# Mannose receptor C type 2 (MRC2) in Canis lupus [F1PCT2]

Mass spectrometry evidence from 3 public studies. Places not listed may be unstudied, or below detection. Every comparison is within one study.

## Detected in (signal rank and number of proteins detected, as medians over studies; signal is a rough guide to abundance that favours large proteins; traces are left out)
• cerebrospinal fluid  rank 310 of 1000 (1 study)
• mammary tumor  rank 760 of 2000 (1 study)
• endothelial colony-forming cells  rank 4500 of 7200 (1 study)

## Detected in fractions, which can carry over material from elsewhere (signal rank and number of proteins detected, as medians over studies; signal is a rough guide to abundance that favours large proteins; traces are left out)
• cerebrospinal fluid, SEC fraction 5  rank 150 of 1200 (1 study)
• cerebrospinal fluid, depleted of abundant proteins  rank 280 of 1100 (1 study)

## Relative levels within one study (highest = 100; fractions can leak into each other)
• fractions of cerebrospinal fluid: SEC fraction 5 100, depleted of abundant proteins 34, whole 30, SEC fraction 4 16, down to extracellular vesicles 6

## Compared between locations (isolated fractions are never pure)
• pooled cerebrospinal fluid from dogs | SEC fraction 3 (EV-enriched) vs intact CSF | 3.9× lower (n=3)
• pooled cerebrospinal fluid from dogs | SEC fraction 3 vs SEC fraction 5 | 17× lower (n=3)